== Plasmodium falciparum PF3D7_1419000 (FHA domain-containing protein) [Q8ILR0] ==

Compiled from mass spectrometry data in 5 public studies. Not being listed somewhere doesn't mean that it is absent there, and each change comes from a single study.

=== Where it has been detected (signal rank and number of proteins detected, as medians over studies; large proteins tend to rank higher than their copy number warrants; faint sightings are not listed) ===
* cultured cells [rank 2000 of 3800 (2 studies, 1800 to 2200)]
* asexual blood stage (Plasmodium falciparum with Homo sapiens) [rank 2700 of 5900 (1 study)]
* gametocytes [rank 2300 of 4300 (1 study)]

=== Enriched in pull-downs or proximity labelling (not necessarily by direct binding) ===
* GFP-trap pull-downs from nuclear extract of mixed-stage asexual Plasmodium falciparum 3D7 parasites | PHD2-GFP pull-down vs control beads | 3× (n=4)
* GFP-trap pull-downs from nuclear extract of mixed-stage asexual Plasmodium falciparum 3D7 parasites | PF3D7_0306100-GFP pull-down vs control beads | 3× (n=4)
* streptavidin pull-downs from schizont-stage Plasmodium falciparum NF54 parasites cultured in human erythrocytes | PfSAMS-GFP-BirA pull-down vs wild-type NF54 control pull-down | quantified only in PfSAMS BioID (n=3)